Bos taurus GTPBP1 – GTP-binding protein 1

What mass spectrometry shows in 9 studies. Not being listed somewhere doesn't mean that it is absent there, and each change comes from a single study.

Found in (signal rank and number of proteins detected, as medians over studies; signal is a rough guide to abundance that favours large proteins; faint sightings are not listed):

• MDBK cells (Bos taurus with Caprine alphaherpesvirus 1): rank 1300 of 3100 (1 study)
• granulosa cells: rank 1600 of 4100 (1 study)
• anterior pituitary: rank 1700 of 3800 (1 study)
• myoblasts: rank 1900 of 4800 (1 study)
• MDBK cells: rank 1800 of 3100 (1 study)
• submandibular gland: rank 1800 of 3100 (1 study)
• testis: rank 2400 of 4400 (1 study)
• arcuate nucleus: rank 2700 of 4300 (1 study)
• kidney: rank 3000 of 5200 (1 study)

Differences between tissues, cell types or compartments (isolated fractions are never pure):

• endometrium vs oviduct — Bos taurus decellularized extracellular matrix — 1.6× higher (n=10)